**Homo sapiens ZNF784 (Zinc finger protein 784) [Q8NCA9]**

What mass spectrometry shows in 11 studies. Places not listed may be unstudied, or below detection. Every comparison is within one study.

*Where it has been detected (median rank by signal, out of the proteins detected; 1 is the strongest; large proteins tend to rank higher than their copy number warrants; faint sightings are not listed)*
* Ramos cells [rank 3900 of 6800 (1 study)]
* induced pluripotent stem cells [rank 5300 of 8000 (2 studies, 5200 to 5400)]
* lentoid bodies [rank 6000 of 8700 (1 study)]

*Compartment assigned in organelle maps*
* nucleus [NCI-H1975 cells]

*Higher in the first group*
* 2% DMSO vs N2B27 medium without DMSO, in human naive pluripotent stem cells differentiated in 2D culture toward trophectoderm: 1.9-fold

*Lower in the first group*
* day 10 of neuronal differentiation vs undifferentiated iPSCs, in human KOLF2.1J iPSCs differentiated into neurons in culture: 1.5-fold (n=5)
* day 14 of neuronal differentiation vs undifferentiated iPSCs, in human KOLF2.1J iPSCs differentiated into neurons in culture: 1.9-fold (n=5)
* day 21 of neuronal differentiation vs undifferentiated iPSCs, in human KOLF2.1J iPSCs differentiated into neurons in culture: 2.2-fold (n=5)

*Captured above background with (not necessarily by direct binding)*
* 3xFLAG-DIDO1 ΔN pull-down vs empty vector, in anti-FLAG pull-downs from human HEK293T cells transiently transfected with 3xFLAG constructs: quantified only in DIDO1 ΔN (n=3)

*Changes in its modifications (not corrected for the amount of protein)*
* S12 phosphorylation (Q8NCA9): MRTX1257 (24 h) vs DMSO, in human MIA PaCa-2 pancreatic cancer cells: 1.3-fold higher (n=4)
* S13 phosphorylation (Q8NCA9): cisplatin for 24 h vs untreated, V5-CT45 cells, in human OVCAR5 ovarian cancer cells: quantified only in CT45 cisplatin 24h (n=4)
* T247 phosphorylation (Q8NCA9): 30 min anti-IgM stimulation vs unstimulated, both with DMSO solvent, in human BL-2 Burkitt lymphoma cells: 4-fold lower (n=2)
* T37 phosphorylation (Q8NCA9): 10% serum (10 min) vs untreated, in human cardiac myocytes (HCM) in culture: 2.6-fold lower (n=4)
* T37 phosphorylation (Q8NCA9): MRTX1257 (24 h) vs DMSO, in human NCI-H358 lung cancer cells: 1.4-fold higher (n=4)